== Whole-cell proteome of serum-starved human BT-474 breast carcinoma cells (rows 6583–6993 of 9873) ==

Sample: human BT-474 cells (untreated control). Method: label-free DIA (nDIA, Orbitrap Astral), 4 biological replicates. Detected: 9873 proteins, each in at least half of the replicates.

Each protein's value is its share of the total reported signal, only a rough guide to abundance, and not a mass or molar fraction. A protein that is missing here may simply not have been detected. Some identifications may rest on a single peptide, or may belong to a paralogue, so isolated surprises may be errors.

gene_name	description	amount (ppm)
TBC1D8B	TBC1 domain family member 8B	9.3
PLAAT3	Phospholipase A and acyltransferase 3	9.3
ZNF22	Zinc finger protein 22	9.3
PIK3CB	Phosphatidylinositol 4,5-bisphosphate 3-kinase catalytic subunit beta isoform	9.3
TAB2	TGF-beta-activated kinase 1 and MAP3K7-binding protein 2	9.2
PLPP2	Phospholipid phosphatase 2	9.2
IQCD	Dynein regulatory complex protein 10	9.2
NSRP1	Nuclear speckle splicing regulatory protein 1	9.2
CX3CL1	Fractalkine	9.2
PHLDB3	Pleckstrin homology-like domain family B member 3	9.2
MASTL	Serine/threonine-protein kinase greatwall	9.2
WASF1	Actin-binding protein WASF1	9.2
C5orf24	UPF0461 protein C5orf24	9.2
NHSL2	NHS-like protein 2	9.2
MRPL42	Large ribosomal subunit protein mL42	9.2
MCEE	Methylmalonyl-CoA epimerase, mitochondrial	9.2
TRIM37	E3 ubiquitin-protein ligase TRIM37	9.2
C6orf89	Bombesin receptor-activated protein C6orf89	9.2
ARL14EP	ARL14 effector protein	9.2
GRPEL2	GrpE protein homolog 2, mitochondrial	9.2
CDK5RAP2	CDK5 regulatory subunit-associated protein 2	9.2
TTC21B	Tetratricopeptide repeat protein 21B	9.2
SHFL	Shiftless antiviral inhibitor of ribosomal frameshifting protein	9.2
KATNB1	Katanin p80 WD40 repeat-containing subunit B1	9.2
ZFP36L2	mRNA decay activator protein ZFP36L2	9.2
ULK1	Serine/threonine-protein kinase ULK1	9.2
ANGEL2	Protein angel homolog 2	9.2
DCLRE1B	5' exonuclease Apollo	9.2
KIFC3	Kinesin-like protein KIFC3	9.2
BAP1	Ubiquitin carboxyl-terminal hydrolase BAP1	9.2
SEPSECS	O-phosphoseryl-tRNA(Sec) selenium transferase	9.2
POGLUT2	Protein O-glucosyltransferase 2	9.1
E2F4	Transcription factor E2F4	9.1
DPH2	2-(3-amino-3-carboxypropyl)histidine synthase subunit 2	9.1
CNTRL	Centriolin	9.1
ATF2	Cyclic AMP-dependent transcription factor ATF-2	9.1
ZC3H3	Zinc finger CCCH domain-containing protein 3	9.1
TMEM168	Transmembrane protein 168	9.1
UIMC1	BRCA1-A complex subunit RAP80	9.1
ZNF644	Zinc finger protein 644	9.1
ANKRD13D	Ankyrin repeat domain-containing protein 13D	9.1
CRACR2A	EF-hand calcium-binding domain-containing protein 4B	9.1
MAP1LC3A	Microtubule-associated protein 1 light chain 3 alpha	9.1
JMJD7	Bifunctional peptidase and (3S)-lysyl hydroxylase JMJD7	9.1
KLF4	Krueppel-like factor 4	9.1
SCAP	Sterol regulatory element-binding protein cleavage-activating protein	9.1
PEG10	Retrotransposon-derived protein PEG10	9.1
CRADD	Death domain-containing protein CRADD	9.1
WDR24	GATOR2 complex protein WDR24	9.1
KAT2A	Histone acetyltransferase KAT2A	9
FBXO11	F-box only protein 11	9
ACTR5	Actin-related protein 5	9
SLC20A1	Sodium-dependent phosphate transporter 1	9
FBXW11	F-box/WD repeat-containing protein 11	9
METTL9	Protein-L-histidine N-pros-methyltransferase	9
PLCH1	1-phosphatidylinositol 4,5-bisphosphate phosphodiesterase eta-1	9
MT-CO3	Cytochrome c oxidase subunit 3	9
ZMIZ1	Zinc finger MIZ domain-containing protein 1	9
ATP5IF1	ATPase inhibitor, mitochondrial	9
MPV17L2	Mpv17-like protein 2	9
GALC	Galactocerebrosidase	9
LMF1	Lipase maturation factor 1	9
LRRC26	Leucine-rich repeat-containing protein 26	9
TBC1D9	TBC1 domain family member 9	9
FNDC3B	Fibronectin type III domain-containing protein 3B	9
ZNF414	Zinc finger protein 414	9
SGSM1	Small G protein signaling modulator 1	9
WDR47	WD repeat-containing protein 47	9
SPECC1	Cytospin-B	9
DHDDS	Dehydrodolichyl diphosphate synthase complex subunit DHDDS	9
LZTR1	Leucine-zipper-like transcriptional regulator 1	9
RALGPS2	Ras-specific guanine nucleotide-releasing factor RalGPS2	9
TDRP	Testis development-related protein	9
LPIN2	Phosphatidate phosphatase LPIN2	9
PHF21A	PHD finger protein 21A	9
TTC7B	Tetratricopeptide repeat protein 7B	8.9
MRTFA	Myocardin-related transcription factor A	8.9
TJAP1	Tight junction-associated protein 1	8.9
CCNC	Cyclin-C	8.9
RIOK3	Serine/threonine-protein kinase RIO3	8.9
PNMA1	Paraneoplastic antigen Ma1	8.9
MAPK9	Mitogen-activated protein kinase 9	8.9
NANP	N-acylneuraminate-9-phosphatase	8.9
SMCR8	Guanine nucleotide exchange protein SMCR8	8.9
ETNK2	Ethanolamine kinase 2	8.9
RAPGEF6	Rap guanine nucleotide exchange factor 6	8.9
TYW1	S-adenosyl-L-methionine-dependent tRNA 4-demethylwyosine synthase TYW1	8.9
SIAE	Sialate O-acetylesterase	8.9
CSNK1G2	Casein kinase I isoform gamma-2	8.9
ITPRIPL2	Inositol 1,4,5-trisphosphate receptor-interacting protein-like 2	8.9
TYK2	Non-receptor tyrosine-protein kinase TYK2	8.9
RABL2A	Rab-like protein 2A	8.9
PRDM15	PR domain zinc finger protein 15	8.9
MAP2K5	Dual specificity mitogen-activated protein kinase kinase 5	8.9
MOB3C	MOB kinase activator 3C	8.9
GATA6	Transcription factor GATA-6	8.9
NOL4L	Nucleolar protein 4-like	8.9
RBSN	Rabenosyn-5	8.9
HPS5	BLOC-2 complex member HPS5	8.8
TGFB3	Transforming growth factor beta-3 proprotein	8.8
EPB41L3	Band 4.1-like protein 3	8.8
ATP2C2	Calcium-transporting ATPase type 2C member 2	8.8
LIMK2	LIM domain kinase 2	8.8
ARL6IP6	ADP-ribosylation factor-like protein 6-interacting protein 6	8.8
PGBD3	PiggyBac transposable element-derived protein 3	8.8
RAB2B	Ras-related protein Rab-2B	8.8
WWC1	Protein KIBRA	8.8
KIF18B	Kinesin-like protein KIF18B	8.8
BTRC	F-box/WD repeat-containing protein 1A	8.8
TRIM65	E3 ubiquitin-protein ligase TRIM65	8.8
SIK3	Serine/threonine-protein kinase SIK3	8.8
TMSB15B	Thymosin beta-15B	8.8
GREB1	Protein GREB1	8.8
KCTD10	BTB/POZ domain-containing adapter for CUL3-mediated RhoA degradation protein 3	8.8
MEX3A	RNA-binding protein MEX3A	8.8
PNMT	Phenylethanolamine N-methyltransferase	8.8
BORCS7	BLOC-1-related complex subunit 7	8.8
ZBTB8OS	Protein archease	8.8
C1orf50	Uncharacterized protein C1orf50	8.7
DOLK	Dolichol kinase	8.7
ARSA	Arylsulfatase A	8.7
SMYD4	Protein-lysine N-methyltransferase SMYD4	8.7
BECN1	Beclin-1	8.7
UGCG	Ceramide glucosyltransferase	8.7
MID1	E3 ubiquitin-protein ligase Midline-1	8.7
AKAP10	A-kinase anchor protein 10, mitochondrial	8.7
COL6A3	Collagen alpha-3(VI) chain	8.7
SLC49A4	Solute carrier family 49 member 4	8.7
PPP2R3B	Serine/threonine-protein phosphatase 2A regulatory subunit B'' subunit beta	8.7
SLC35A2	UDP-galactose translocator	8.7
TRAPPC6A	Trafficking protein particle complex subunit 6A	8.7
WDTC1	WD and tetratricopeptide repeats protein 1	8.7
UBTD1	Ubiquitin domain-containing protein 1	8.7
PPM1H	Protein phosphatase 1H	8.7
RAB3IP	Rab-3A-interacting protein	8.7
JMJD4	2-oxoglutarate and iron-dependent oxygenase JMJD4	8.7
METTL21A	Protein N-lysine methyltransferase METTL21A	8.6
FLCN	Folliculin	8.6
KLC3	Kinesin light chain 3	8.6
LCMT2	tRNA wybutosine-synthesizing protein 4	8.6
MUC5B	Mucin-5B	8.6
GGACT	Gamma-glutamylaminecyclotransferase	8.6
TMEM223	Transmembrane protein 223	8.6
ENTPD5	Nucleoside diphosphate phosphatase ENTPD5	8.6
SNX30	Sorting nexin-30	8.6
SELENOK	Selenoprotein K	8.6
TNS2	Tensin-2	8.6
ZSWIM7	Zinc finger SWIM domain-containing protein 7	8.6
PCGF1	Polycomb group RING finger protein 1	8.6
C2CD2	C2 domain-containing protein 2	8.6
ORMDL3	ORM1-like protein 3	8.6
KBTBD7	Kelch repeat and BTB domain-containing protein 7	8.6
RNF113A	E3 ubiquitin-protein ligase RNF113A	8.6
LTBP1	Latent-transforming growth factor beta-binding protein 1	8.6
MAPK8	Mitogen-activated protein kinase 8	8.6
ADCK1	AarF domain-containing protein kinase 1	8.6
MBD4	Methyl-CpG-binding domain protein 4	8.6
MIEF1	Mitochondrial dynamics protein MIEF1	8.6
SLC38A10	Solute carrier family 38 member 10	8.5
GDPD3	Lysophospholipase D GDPD3	8.5
UPF3A	Regulator of nonsense transcripts 3A	8.5
GPCPD1	Glycerophosphocholine phosphodiesterase GPCPD1	8.5
AP5S1	AP-5 complex subunit sigma-1	8.5
TCP11L1	T-complex protein 11-like protein 1	8.5
ACACB	Acetyl-CoA carboxylase 2	8.5
JTB	Protein JTB	8.5
FAM110A	Protein FAM110A	8.5
IL1RAP	Interleukin-1 receptor accessory protein	8.5
LBH	Protein LBH	8.5
UBE2D4	Ubiquitin-conjugating enzyme E2 D4	8.5
IRS1	Insulin receptor substrate 1	8.5
ACP6	Lysophosphatidic acid phosphatase type 6	8.5
VTI1A	Vesicle transport through interaction with t-SNAREs homolog 1A	8.5
TMEM185B	Transmembrane protein 185B	8.5
TRIT1	tRNA dimethylallyltransferase	8.5
HDAC7	Histone deacetylase 7	8.5
CEBPZOS	Protein CEBPZOS	8.5
GPRIN1	G protein-regulated inducer of neurite outgrowth 1	8.4
ARSD	Arylsulfatase D	8.4
ZFYVE21	Zinc finger FYVE domain-containing protein 21	8.4
CDCA2	Cell division cycle-associated protein 2	8.4
UFSP1	Ufm1-specific protease 1	8.4
CDKN1B	Cyclin-dependent kinase inhibitor 1B	8.4
BLM	RecQ-like DNA helicase BLM	8.4
BCOR	BCL-6 corepressor	8.4
CDK2AP1	Cyclin-dependent kinase 2-associated protein 1	8.4
RAP1GAP2	Rap1 GTPase-activating protein 2	8.4
SH3D19	SH3 domain-containing protein 19	8.4
ARL4C	ADP-ribosylation factor-like protein 4C	8.4
WHR1	Winged helix repair factor 1	8.4
CRTC3	CREB-regulated transcription coactivator 3	8.4
TSKU	Tsukushi	8.4
AP4M1	AP-4 complex subunit mu-1	8.4
MNX1	Motor neuron and pancreas homeobox protein 1	8.4
EME1	Structure-specific endonuclease subunit EME1	8.4
CCNYL1	Cyclin-Y-like protein 1	8.4
MBLAC2	Acyl-coenzyme A thioesterase MBLAC2	8.4
SLC39A1	Zinc transporter ZIP1	8.4
LGR4	Leucine-rich repeat-containing G-protein coupled receptor 4	8.4
KAT5	Histone acetyltransferase KAT5	8.4
HSD3B7	3 beta-hydroxysteroid dehydrogenase type 7	8.4
SIRT6	NAD-dependent protein deacylase sirtuin-6	8.4
CHAC2	Glutathione-specific gamma-glutamylcyclotransferase 2	8.3
BNIP2	BCL2/adenovirus E1B 19 kDa protein-interacting protein 2	8.3
EPHA4	Ephrin type-A receptor 4	8.3
ZBTB33	Transcriptional regulator Kaiso	8.3
TDRD7	Tudor domain-containing protein 7	8.3
SMIM8	Small integral membrane protein 8	8.3
APC	Adenomatous polyposis coli protein	8.3
SNAP47	Synaptosomal-associated protein 47	8.3
NR2C1	Nuclear receptor subfamily 2 group C member 1	8.3
SGO2	Shugoshin 2	8.3
ZBED6	Zinc finger BED domain-containing protein 6	8.3
COX14	Cytochrome c oxidase assembly protein COX14	8.3
STXBP5	Syntaxin-binding protein 5	8.3
MAPK7	Mitogen-activated protein kinase 7	8.3
FAM83G	Protein FAM83G	8.3
ATG4A	Cysteine protease ATG4A	8.3
RPP21	Ribonuclease P protein subunit p21	8.3
ZDHHC7	Palmitoyltransferase ZDHHC7	8.3
DEF6	Differentially expressed in FDCP 6 homolog	8.3
ZCCHC4	rRNA N(6)-adenosine-methyltransferase ZCCHC4	8.3
BCL3	B-cell lymphoma 3 protein	8.2
ATXN1	Ataxin-1	8.2
CUL9	Cullin-9	8.2
NSD1	Histone-lysine N-methyltransferase, H3 lysine-36 specific	8.2
TRIM2	Tripartite motif-containing protein 2	8.2
PTPN3	Tyrosine-protein phosphatase non-receptor type 3	8.2
RNFT2	E3 ubiquitin-protein ligase RNFT2	8.2
INO80C	INO80 complex subunit C	8.2
DCBLD2	Discoidin, CUB and LCCL domain-containing protein 2	8.2
XPA	DNA repair protein complementing XP-A cells	8.2
ZNF287	Zinc finger protein 287	8.2
CENPA	Histone H3-like centromeric protein A	8.2
TMC5	Transmembrane channel-like protein 5	8.2
HMOX1	Heme oxygenase 1	8.2
SAV1	Protein salvador homolog 1	8.2
CREB3L4	Cyclic AMP-responsive element-binding protein 3-like protein 4	8.2
PRKCE	Protein kinase C epsilon type	8.2
TXNDC16	Thioredoxin domain-containing protein 16	8.2
EFCAB14	EF-hand calcium-binding domain-containing protein 14	8.2
COL9A2	Collagen alpha-2(IX) chain	8.2
PIBF1	Progesterone-induced-blocking factor 1	8.2
PLPP6	Polyisoprenoid diphosphate/phosphate phosphohydrolase PLPP6	8.2
HERC5	E3 ISG15--protein ligase HERC5	8.2
ASXL1	Polycomb group protein ASXL1	8.2
SUV39H1	Histone-lysine N-methyltransferase SUV39H1	8.2
CDKN2AIPNL	CDKN2AIP N-terminal-like protein	8.2
ELF3	ETS-related transcription factor Elf-3	8.2
ZNF732	Zinc finger protein 732	8.2
FAM83E	Protein FAM83E	8.2
RFX5	DNA-binding protein RFX5	8.2
CYB5R2	NADH-cytochrome b5 reductase 2	8.2
POLI	DNA polymerase iota	8.2
MRM2	rRNA methyltransferase 2, mitochondrial	8.2
GSTA4	Glutathione S-transferase A4	8.1
ASB3	Ankyrin repeat and SOCS box protein 3	8.1
TEAD4	Transcriptional enhancer factor TEF-3	8.1
P4HTM	Transmembrane prolyl 4-hydroxylase	8.1
CLK1	Dual specificity protein kinase CLK1	8.1
SPPL2B	Signal peptide peptidase-like 2B	8.1
VEZT	Vezatin	8.1
HERPUD1	Homocysteine-responsive endoplasmic reticulum-resident ubiquitin-like domain member 1 protein	8.1
ASTE1	Single-strand DNA endonuclease ASTE1	8.1
NOPCHAP1	NOP protein chaperone 1	8.1
NIPA1	Magnesium transporter NIPA1	8.1
CLCN5	H(+)/Cl(-) exchange transporter 5	8.1
CAAP1	Caspase activity and apoptosis inhibitor 1	8.1
FOXP3	Forkhead box protein P3	8.1
STK35	Serine/threonine-protein kinase 35	8.1
SLC50A1	Sugar transporter SWEET1	8.1
KAT6A	Histone acetyltransferase KAT6A	8.1
CACTIN	Splicing factor Cactin	8.1
LPCAT4	Lysophospholipid acyltransferase LPCAT4	8.1
ABHD4	(Lyso)-N-acylphosphatidylethanolamine lipase	8.1
TAPBPL	Tapasin-related protein	8.1
PNMA5	Paraneoplastic antigen-like protein 5	8.1
PRR14L	Protein PRR14L	8.1
RBKS	Ribokinase	8.1
DPY19L4	Probable C-mannosyltransferase DPY19L4	8.1
MMACHC	Cyanocobalamin reductase / alkylcobalamin dealkylase	8.1
IFT140	Intraflagellar transport protein 140 homolog	8
ARHGEF37	Rho guanine nucleotide exchange factor 37	8
MAD2L1BP	MAD2L1-binding protein	8
RCE1	CAAX prenyl protease 2	8
STN1	CST complex subunit STN1	8
MARVELD2	MARVEL domain-containing protein 2	8
FAM3A	Protein FAM3A	8
UBE3B	Ubiquitin-protein ligase E3B	8
R3HCC1	R3H and coiled-coil domain-containing protein 1	8
NEU2	Sialidase-2	8
NRBF2	Nuclear receptor-binding factor 2	8
TBC1D7	TBC1 domain family member 7	8
KMO	Kynurenine 3-monooxygenase	8
CARD8	Caspase recruitment domain-containing protein 8	8
MITD1	MIT domain-containing protein 1	8
ZNF473	Zinc finger protein 473	8
TANGO6	Transport and Golgi organization protein 6 homolog	8
ATP6V0A4	V-type proton ATPase 116 kDa subunit a 4	8
FZD2	Frizzled-2	8
ARLN	Sarcoplasmic/endoplasmic reticulum calcium ATPase regulator ARLN	8
JMY	Junction-mediating and -regulatory protein	8
MGAT5	Alpha-1,6-mannosylglycoprotein 6-beta-N-acetylglucosaminyltransferase A	8
PCTP	Phosphatidylcholine transfer protein	8
GMPR	GMP reductase 1	7.9
AKAP11	A-kinase anchor protein 11	7.9
JUN	Transcription factor Jun	7.9
UBE2J2	Ubiquitin-conjugating enzyme E2 J2	7.9
PRR12	Proline-rich protein 12	7.9
NAALADL2	Inactive N-acetylated-alpha-linked acidic dipeptidase-like protein 2	7.9
SIKE1	Suppressor of IKBKE 1	7.9
C2CD2L	Phospholipid transfer protein C2CD2L	7.9
TMEM183A	Transmembrane protein 183A	7.9
DIPK2A	Divergent protein kinase domain 2A	7.9
DNAAF2	Protein kintoun	7.9
LRR1	Leucine-rich repeat protein 1	7.9
TUBAL3	Tubulin alpha chain-like 3	7.9
VPS35L	VPS35 endosomal protein-sorting factor-like	7.9
S100A8	Protein S100-A8	7.9
NOCT	Nocturnin	7.9
TTL	Tubulin--tyrosine ligase	7.9
FGD1	FYVE, RhoGEF and PH domain-containing protein 1	7.9
SYNE4	Nesprin-4	7.9
ORMDL2	ORM1-like protein 2	7.9
ZNF17	Zinc finger protein 17	7.9
RNPC3	RNA-binding region-containing protein 3	7.9
PYROXD1	Pyridine nucleotide-disulfide oxidoreductase domain-containing protein 1	7.9
CDK17	Cyclin-dependent kinase 17	7.9
TATDN3	Deoxyribonuclease TATDN3	7.9
KRT4	Keratin, type II cytoskeletal 4	7.9
ORC1	Origin recognition complex subunit 1	7.9
NMRK1	Nicotinamide riboside kinase 1	7.9
STAT5B	Signal transducer and activator of transcription 5B	7.9
NDST2	Bifunctional heparan sulfate N-deacetylase/N-sulfotransferase 2	7.8
TMEM94	Transmembrane protein 94	7.8
CRLF3	Cytokine receptor-like factor 3	7.8
SGSM3	Small G protein signaling modulator 3	7.8
TMEM181	Transmembrane protein 181	7.8
EDRF1	Erythroid differentiation-related factor 1	7.8
CNOT6L	CCR4-NOT transcription complex subunit 6-like	7.8
PROSER1	Proline and serine-rich protein 1	7.8
NUDT12	NAD-capped RNA hydrolase NUDT12	7.8
ZFYVE9	Zinc finger FYVE domain-containing protein 9	7.8
EXTL3	Exostosin-like 3	7.8
SHISA5	Protein shisa-5	7.8
DPP8	Dipeptidyl peptidase 8	7.8
NDUFB2	NADH dehydrogenase [ubiquinone] 1 beta subcomplex subunit 2, mitochondrial	7.8
PTPN13	Tyrosine-protein phosphatase non-receptor type 13	7.8
MICAL2	[F-actin]-monooxygenase MICAL2	7.8
ATP6V1C2	V-type proton ATPase subunit C 2	7.8
AJUBA	LIM domain-containing protein ajuba	7.8
EPC2	Enhancer of polycomb homolog 2	7.8
TM2D3	TM2 domain-containing protein 3	7.8
NBEAL1	Neurobeachin-like protein 1	7.8
FBXO28	F-box only protein 28	7.8
FAM174A	Membrane protein FAM174A	7.8
KANSL1	KAT8 regulatory NSL complex subunit 1	7.8
CDR2	Cerebellar degeneration-related protein 2	7.8
TMEM237	Transmembrane protein 237	7.8
NR3C1	Glucocorticoid receptor	7.8
NTHL1	Endonuclease III-like protein 1	7.8
TBC1D25	TBC1 domain family member 25	7.8
PIGL	N-acetylglucosaminyl-phosphatidylinositol de-N-acetylase	7.7
ZFAND2B	AN1-type zinc finger protein 2B	7.7
PEX10	Peroxisome biogenesis factor 10	7.7
OGG1	N-glycosylase/DNA lyase	7.7
RWDD2B	RWD domain-containing protein 2B	7.7
SAT2	Thialysine N-epsilon-acetyltransferase	7.7
MIGA2	Mitoguardin 2	7.7
ZBTB40	Zinc finger and BTB domain-containing protein 40	7.7
PIMREG	Protein PIMREG	7.7
FAM241B	Protein FAM241B	7.7
DEAF1	Deformed epidermal autoregulatory factor 1 homolog	7.7
ANTXR1	Anthrax toxin receptor 1	7.7
SESN2	Sestrin-2	7.7
TCAF2	TRPM8 channel-associated factor 2	7.7
NEFL	Neurofilament light polypeptide	7.7
PITPNC1	Cytoplasmic phosphatidylinositol transfer protein 1	7.7
GUCY1A1	Guanylate cyclase soluble subunit alpha-1	7.7
LNX1	E3 ubiquitin-protein ligase LNX	7.7
P2RX4	P2X purinoceptor 4	7.7
MPC1	Mitochondrial pyruvate carrier 1	7.7
RAB30	Ras-related protein Rab-30	7.7
COQ10B	Coenzyme Q-binding protein COQ10 homolog B, mitochondrial	7.7
CDR2L	Cerebellar degeneration-related protein 2-like	7.7
WRAP73	WD repeat-containing protein WRAP73	7.7
BCLAF3	BCLAF1 and THRAP3 family member 3	7.7
NAA80	N-alpha-acetyltransferase 80	7.7
IFRD1	Interferon-related developmental regulator 1	7.7
ALMS1	Centrosome-associated protein ALMS1	7.7
ENGASE	Cytosolic endo-beta-N-acetylglucosaminidase	7.7
PIAS4	E3 SUMO-protein ligase PIAS4	7.6
SMIM12	Small integral membrane protein 12	7.6
GTF2A2	Transcription initiation factor IIA subunit 2	7.6
DHX32	Putative pre-mRNA-splicing factor ATP-dependent RNA helicase DHX32	7.6
PAK6	Serine/threonine-protein kinase PAK 6	7.6
RANGRF	Ran guanine nucleotide release factor	7.6
BMP2K	BMP-2-inducible protein kinase	7.6
TMEM164	Transmembrane protein 164	7.6
MUS81	Structure-specific endonuclease subunit MUS81	7.6
MBOAT1	Membrane-bound glycerophospholipid O-acyltransferase 1	7.6
COL6A1	Collagen alpha-1(VI) chain	7.6
RELL1	RELT-like protein 1	7.6
ABCD1	ATP-binding cassette sub-family D member 1	7.6
ATAD5	ATPase family AAA domain-containing protein 5	7.6
SLC30A6	Zinc transporter 6	7.6
RSPRY1	RING finger and SPRY domain-containing protein 1	7.6
TP63	Tumor protein 63	7.6
MTFMT	Methionyl-tRNA formyltransferase, mitochondrial	7.6
GCNT1	Beta-1,3-galactosyl-O-glycosyl-glycoprotein beta-1,6-N-acetylglucosaminyltransferase	7.6
DTX2	Probable E3 ubiquitin-protein ligase DTX2	7.6